## Ezrin (EZR) in Canis lupus

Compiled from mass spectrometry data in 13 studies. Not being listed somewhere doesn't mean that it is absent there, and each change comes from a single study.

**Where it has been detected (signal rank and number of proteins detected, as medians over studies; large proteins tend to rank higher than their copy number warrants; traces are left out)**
- MDCK cells (Canis lupus familiaris with Influenza A virus) | #11 of 1300 (1 study)
- SI-6 cells (Canis lupus familiaris with Influenza A virus) | #16 of 1300 (1 study)
- mammary tumor | #55 of 2000 (1 study)
- endothelial colony-forming cells | #390 of 7200 (1 study)
- cerebrospinal fluid | #610 of 1000 (1 study)

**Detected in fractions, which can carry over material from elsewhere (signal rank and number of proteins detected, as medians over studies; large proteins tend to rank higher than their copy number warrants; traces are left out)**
- ileum, mucus | #59 of 3100 (1 study)
- jejunum, mucus | #81 of 3500 (1 study)
- distal colon, mucus | #91 of 3600 (1 study)
- proximal colon, mucus | #87 of 3200 (1 study)
- duodenum, mucus | #90 of 3300 (1 study)
- MDCK cells, extracellular vesicles | #44 of 680 (2 studies, 25 to 62)
- cecum, mucus | #140 of 2700 (1 study)
- adipose-derived mesenchymal stem cells, culture medium | #90 of 580 (2 studies, 79 to 100)
- cerebrospinal fluid, extracellular vesicles | #140 of 1300 (1 study)
- dog uterine stromal cells, extracellular vesicles | #190 of 2200 (1 study)

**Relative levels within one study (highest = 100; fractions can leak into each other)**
- fractions of cerebrospinal fluid: extracellular vesicles 100, SEC fraction 4 12, whole 3, depleted of abundant proteins 3, down to SEC fraction 5 1

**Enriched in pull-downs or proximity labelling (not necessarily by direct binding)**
- streptavidin pull-downs from canine MDCK cells stably expressing OSBP-TurboID-HA vs streptavidin pull-downs from wild-type canine MDCK cells without TurboID | OSBP-TurboID vs wild-type cells without TurboID | 5.7x (n=3)
- anti-GFP pull-downs from MDCK-C7 cells expressing tagged human claudins or GFP | claudin 7 pull-down vs GFP alone | quantified only in Claudin 7 (n=4)
- streptavidin pull-downs of APEX2 proximity-labelled proteins from MDCK-II cells | Pals1-APEX2-EGFP with H2O2 (0 min) vs no-peroxide control | 16x (n=3)
- streptavidin pull-downs of APEX2 proximity-labelled proteins from MDCK-II cells | Pals1-APEX2-EGFP (0 min) vs NES-APEX2 control | 3.1x (n=4)

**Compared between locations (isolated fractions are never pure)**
- pooled cerebrospinal fluid from dogs | SEC fraction 3 (EV-enriched) vs intact CSF | 31x higher (n=3)
- pooled cerebrospinal fluid from dogs | SEC fraction 3 vs SEC fraction 4 | 4.9x higher (n=3)
- pooled cerebrospinal fluid from dogs | SEC fraction 3 vs SEC fraction 5 | 56x higher (n=3)